== Mus musculus Exoc3l1 (Exocyst complex component 3-like protein) ==

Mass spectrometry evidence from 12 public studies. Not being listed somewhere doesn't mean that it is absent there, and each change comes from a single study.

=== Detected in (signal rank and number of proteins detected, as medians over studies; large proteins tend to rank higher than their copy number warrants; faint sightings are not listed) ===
liver endothelial cells [no. 1500 of 4100 (1 study)]
liver sinusoidal endothelial cells [no. 2400 of 6500 (1 study)]
testis [no. 2800 of 7800 (4 studies, 1600 to 3300)]
brown adipose tissue [no. 2800 of 7000 (2 studies, 1900 to 3700)]
subcutaneous adipose tissue [no. 3500 of 8700 (1 study)]
visceral adipose tissue [no. 3900 of 8700 (1 study)]
bEnd.3 cells [no. 3500 of 5600 (1 study)]
glomerulus [no. 4800 of 7400 (2 studies, 3800 to 5800)]
glomeruli [no. 6000 of 9700 (1 study)]
kidney glomerulus [no. 6100 of 8800 (1 study)]